# Streptococcus pneumoniae ABC transporter ATP-binding protein/permease (SP_2073)

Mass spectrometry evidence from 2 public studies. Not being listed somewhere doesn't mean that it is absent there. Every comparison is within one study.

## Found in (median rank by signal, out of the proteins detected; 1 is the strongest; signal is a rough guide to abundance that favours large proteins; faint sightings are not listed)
cultured cells | no. 450 of 1100 (2 studies, 330 to 560)

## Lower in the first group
in vivo-mimicking metal medium (IVM-CDM) vs standard CDM [Streptococcus pneumoniae strain BHN100 cultured to exponential phase]: 1.8x (n=3)
in vivo-mimicking metal medium (IVM-CDM) vs standard CDM [Streptococcus pneumoniae strain BHN418 cultured to exponential phase]: 1.8x (n=3)